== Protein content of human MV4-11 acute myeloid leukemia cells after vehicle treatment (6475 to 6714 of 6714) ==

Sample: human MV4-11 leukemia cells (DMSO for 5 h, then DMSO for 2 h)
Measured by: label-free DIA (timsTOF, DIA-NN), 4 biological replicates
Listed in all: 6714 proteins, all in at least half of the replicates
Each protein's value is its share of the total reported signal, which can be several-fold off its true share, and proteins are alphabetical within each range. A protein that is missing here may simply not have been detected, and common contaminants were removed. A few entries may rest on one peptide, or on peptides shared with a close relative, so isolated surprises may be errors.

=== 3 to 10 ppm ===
ABRACL, Costars family protein ABRACL
AGGF1, Angiogenic factor with G patch and FHA domains 1
ANKRD16, Ankyrin repeat domain-containing protein 16
ARL4A, ADP-ribosylation factor-like protein 4A
ASPM, Abnormal spindle-like microcephaly-associated protein
ATN1, Atrophin-1
BBC3, Bcl-2-binding component 3, isoforms 1/2
BCKDHB, 2-oxoisovalerate dehydrogenase subunit beta, mitochondrial
BOLA1, BolA-like protein 1
C1D, Nuclear nucleic acid-binding protein C1D
C2CD2L, Phospholipid transfer protein C2CD2L
C3orf38, Uncharacterized protein C3orf38
CAMLG, Guided entry of tail-anchored proteins factor CAMLG
CAPN15, Calpain-15
CASP10, Caspase-10
CBX4, E3 SUMO-protein ligase CBX4
CCDC126, Coiled-coil domain-containing protein 126
CCDC97, Coiled-coil domain-containing protein 97
CDCA3, Cell division cycle-associated protein 3
CDKN2B, Cyclin-dependent kinase 4 inhibitor B
CHCHD6, MICOS complex subunit MIC25
CLSTN1, Calsyntenin-1
CLU, Clusterin
CNNM2, Metal transporter CNNM2
CNTRL, Centriolin
COQ10B, Coenzyme Q-binding protein COQ10 homolog B, mitochondrial
CRYBG1, Beta/gamma crystallin domain-containing protein 1
CSF2RA, Granulocyte-macrophage colony-stimulating factor receptor subunit alpha
DLG1, Disks large homolog 1
DTWD1, tRNA-uridine aminocarboxypropyltransferase 1
E2F6, Transcription factor E2F6
ECD, Protein ecdysoneless homolog
EEIG2, EEIG family member 2
EIF1AD, Probable RNA-binding protein EIF1AD
EPN3, Epsin-3
ERO1B, ERO1-like protein beta
FAM20A, Pseudokinase FAM20A
FARP2, FERM, ARHGEF and pleckstrin domain-containing protein 2
FBXO11, F-box only protein 11
FER, Tyrosine-protein kinase Fer
FRAT2, GSK-3-binding protein FRAT2
GABPB1, GA-binding protein subunit beta-1
GALNT3, Polypeptide N-acetylgalactosaminyltransferase 3
GPBP1, Vasculin
HDAC10, Polyamine deacetylase HDAC10
KCTD9, BTB/POZ domain-containing protein KCTD9
KDELR3, ER lumen protein-retaining receptor 3
KIF13B, Kinesin-like protein KIF13B
KIF20A, Kinesin-like protein KIF20A
KLHL8, Kelch-like protein 8
LIAS, Lipoyl synthase, mitochondrial
LMBR1, Limb region 1 protein homolog
LMO7, LIM domain only protein 7
LRRC3, Leucine-rich repeat-containing protein 3
MAFK, Transcription factor MafK
MAPKAP1, Target of rapamycin complex 2 subunit MAPKAP1
MED19, Mediator of RNA polymerase II transcription subunit 19
MLLT10, Protein AF-10
MMP24OS, Protein MMP24OS
MPRIP, Myosin phosphatase Rho-interacting protein
MTSS2, Protein MTSS 2
MYO15A, Unconventional myosin-XV
MYPOP, Myb-related transcription factor, partner of profilin
NDOR1, NADPH-dependent diflavin oxidoreductase 1
NDRG2, Protein NDRG2
NFKBIL1, NF-kappa-B inhibitor-like protein 1
NMT2, Glycylpeptide N-tetradecanoyltransferase 2
NTAQ1, Protein N-terminal glutamine amidohydrolase
OBSL1, Obscurin-like protein 1
OGFOD2, 2-oxoglutarate and iron-dependent oxygenase domain-containing protein 2
POLK, DNA polymerase kappa
POMT1, Protein O-mannosyl-transferase 1
PPP1R11, E3 ubiquitin-protein ligase PPP1R11
PRKACG, cAMP-dependent protein kinase catalytic subunit gamma
PSTPIP1, Proline-serine-threonine phosphatase-interacting protein 1
QSER1, Glutamine and serine-rich protein 1
RARA, Retinoic acid receptor alpha
RBM4B, RNA-binding protein 4B
RGPD1/RGPD2, RANBP2-like and GRIP domain-containing protein 1
RIMOC1, RAB7A-interacting MON1-CCZ1 complex subunit 1
RIPOR1, Rho family-interacting cell polarization regulator 1
RLF, Zinc finger protein Rlf
RSBN1L, Lysine-specific demethylase RSBN1L
RTL8C, Retrotransposon Gag-like protein 8C
RWDD2B, RWD domain-containing protein 2B
SENP8, Sentrin-specific protease 8
SERGEF, Secretion-regulating guanine nucleotide exchange factor
SH3YL1, SH3 domain-containing YSC84-like protein 1
SHFL, Shiftless antiviral inhibitor of ribosomal frameshifting protein
SLC11A2, Natural resistance-associated macrophage protein 2
SLC52A2, Solute carrier family 52, riboflavin transporter, member 2
SPATA2L, Spermatogenesis-associated protein 2-like protein
SPNS3, Protein spinster homolog 3
STIL, SCL-interrupting locus protein
STXBP5, Syntaxin-binding protein 5
TAF1D, TATA box-binding protein-associated factor RNA polymerase I subunit D
THAP4, Peroxynitrite isomerase THAP4
TMEM53, Transmembrane protein 53
TNIP2, TNFAIP3-interacting protein 2
TP53, Cellular tumor antigen p53
TRGC1, T-cell receptor gamma alternate reading frame protein
TRIM5, Tripartite motif-containing protein 5
TXNDC16, Thioredoxin domain-containing protein 16
TXNL4B, Thioredoxin-like protein 4B
UACA, Uveal autoantigen with coiled-coil domains and ankyrin repeats
VPS13D, Intermembrane lipid transfer protein VPS13D
ZBTB9, Zinc finger and BTB domain-containing protein 9
ZC3H10, Zinc finger CCCH domain-containing protein 10
ZNF184, Zinc finger protein 184
ZNF316, Zinc finger protein 316
ZNF317, Zinc finger protein 317
ZNF609, Zinc finger protein 609
ZNF691, Zinc finger protein 691
ZZZ3, ZZ-type zinc finger-containing protein 3

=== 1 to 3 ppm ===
ABRAXAS1, BRCA1-A complex subunit Abraxas 1
ACSL5, Long-chain-fatty-acid--CoA ligase 5
AHCYL2, Adenosylhomocysteinase 3
AK5, Adenylate kinase isoenzyme 5
ALG6, Dolichyl pyrophosphate Man9GlcNAc2 alpha-1,3-glucosyltransferase
AMIGO3, Amphoterin-induced protein 3
ARHGEF39, Rho guanine nucleotide exchange factor 39
ASB7, Ankyrin repeat and SOCS box protein 7
AZGP1, Zinc-alpha-2-glycoprotein
BAHD1, Bromo adjacent homology domain-containing 1 protein
BANP, Protein BANP
BLK, Tyrosine-protein kinase Blk
BOLA3, BolA-like protein 3
CDT1, DNA replication factor Cdt1
CFAP410, Cilia- and flagella-associated protein 410
CITED2, Cbp/p300-interacting transactivator 2
CLCC1, Chloride channel CLIC-like protein 1
CLIP2, CAP-Gly domain-containing linker protein 2
CLN3, Battenin
CXXC5, CXXC-type zinc finger protein 5
DCAF12, DDB1- and CUL4-associated factor 12
DNAAF9, Dynein axonemal assembly factor 9
DNAJC15, DnaJ homolog subfamily C member 15
DNMBP, Dynamin-binding protein
DOT1L, Histone-lysine N-methyltransferase, H3 lysine-79 specific
DUSP22, Dual specificity protein phosphatase 22
EAPP, E2F-associated phosphoprotein
ENTPD7, Ectonucleoside triphosphate diphosphohydrolase 7
EPHB4, Ephrin type-B receptor 4
ERCC6, DNA excision repair protein ERCC-6
EXO1, Exonuclease 1
FANCG, Fanconi anemia group G protein
FAR2, Fatty acyl-CoA reductase 2
FEM1A, Protein fem-1 homolog A
FIRRM, FIGNL1-interacting regulator of recombination and mitosis
FRA10AC1, Protein FRA10AC1
GABPB2, GA-binding protein subunit beta-2
GBP4, Guanylate-binding protein 4
GGNBP2, Gametogenetin-binding protein 2
GK5, Glycerol kinase 5
GPAM, Glycerol-3-phosphate acyltransferase 1, mitochondrial
GRAMD1A, Protein Aster-A
GSTM2, Glutathione S-transferase Mu 2
HTRA3, Serine protease HTRA3
HYCC2, Hyccin 2
ING1, Inhibitor of growth protein 1
IRF4, Interferon regulatory factor 4
ITFG2, KICSTOR complex protein ITFG2
ITSN1, Intersectin-1
JUP, Junction plakoglobin
KLF16, Krueppel-like factor 16
KLHL11, Kelch-like protein 11
LPIN1, Phosphatidate phosphatase LPIN1
MCM10, Protein MCM10 homolog
MCOLN1, Mucolipin-1
MED31, Mediator of RNA polymerase II transcription subunit 31
MFSD14B, Hippocampus abundant transcript-like protein 1
MRPS12, Small ribosomal subunit protein uS12m
MTBP, Mdm2-binding protein
MX1, Interferon-induced GTP-binding protein Mx1
N4BP2, NEDD4-binding protein 2
NANP, N-acylneuraminate-9-phosphatase
NEDD4, E3 ubiquitin-protein ligase NEDD4
NIBAN1, Protein Niban 1
NINJ1, Ninjurin-1
NSMCE4A, Non-structural maintenance of chromosomes element 4 homolog A
NSUN3, tRNA (cytosine(34)-C(5))-methyltransferase, mitochondrial
NTAN1, Protein N-terminal asparagine amidohydrolase
OBI1, ORC ubiquitin ligase 1
OTUD3, OTU domain-containing protein 3
OXNAD1, Oxidoreductase NAD-binding domain-containing protein 1
PALB2, Partner and localizer of BRCA2
PANX1, Pannexin-1
PDE7A, High affinity 3',5'-cyclic-AMP phosphodiesterase 7A
PJA2, E3 ubiquitin-protein ligase Praja-2
PKIB, cAMP-dependent protein kinase inhibitor beta
PNPLA4, Patatin-like phospholipase domain-containing protein 4
PREPL, Prolyl endopeptidase-like
PRKAB2, 5'-AMP-activated protein kinase subunit beta-2
PSME3IP1, PSME3-interacting protein
PTAFR, Platelet-activating factor receptor
PUSL1, tRNA pseudouridine synthase-like 1
R3HDM2, R3H domain-containing protein 2
RMI1, RecQ-mediated genome instability protein 1
RNF14, E3 ubiquitin-protein ligase RNF14
RRP36, Ribosomal RNA processing protein 36 homolog
SDCCAG8, Serologically defined colon cancer antigen 8
SH3BP5L, SH3 domain-binding protein 5-like
SIGLEC9, Sialic acid-binding Ig-like lectin 9
SIPA1L1, Signal-induced proliferation-associated 1-like protein 1
SLC1A3, Excitatory amino acid transporter 1
SLC22A4, Solute carrier family 22 member 4
SLC25A25, Mitochondrial adenyl nucleotide antiporter SLC25A25
SLC39A9, Zinc transporter ZIP9
SLC41A3, Solute carrier family 41 member 3
SLC45A4, Solute carrier family 45 member 4
SLC9A6, Sodium/hydrogen exchanger 6
SMUG1, Single-strand selective monofunctional uracil DNA glycosylase
SNX13, Sorting nexin-13
SREK1IP1, Protein SREK1IP1
TBC1D20, TBC1 domain family member 20
TMCO6, Transmembrane and coiled-coil domain-containing protein 6
TMEM168, Transmembrane protein 168
TMEM181, Transmembrane protein 181
TMEM38B, Trimeric intracellular cation channel type B
TNFRSF10C, Tumor necrosis factor receptor superfamily member 10C
TOMM7, Mitochondrial import receptor subunit TOM7 homolog
TTC3, E3 ubiquitin-protein ligase TTC3
TTPAL, Alpha-tocopherol transfer protein-like
UBE2L6, Ubiquitin/ISG15-conjugating enzyme E2 L6
UBE3D, E3 ubiquitin-protein ligase E3D
WBP1L, WW domain binding protein 1-like
ZC3H12A, Endoribonuclease ZC3H12A
ZFP92, Zinc finger protein 92 homolog
ZNF362, Zinc finger protein 362
ZNF561, Zinc finger protein 561
ZNF815P, Putative protein ZNF815

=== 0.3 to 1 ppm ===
CPNE7, Copine-7
DDX11, ATP-dependent DNA helicase DDX11
IL1RN, Interleukin-1 receptor antagonist protein
LSM8, U6 snRNA-associated Sm-like protein LSm8
PPDPF, Pancreatic progenitor cell differentiation and proliferation factor
SLC36A4, Neutral amino acid uniporter 4
TMEM129, E3 ubiquitin-protein ligase TM129
ZNF417/ZNF587, Zinc finger protein 417

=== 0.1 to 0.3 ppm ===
SEMA4D, Semaphorin-4D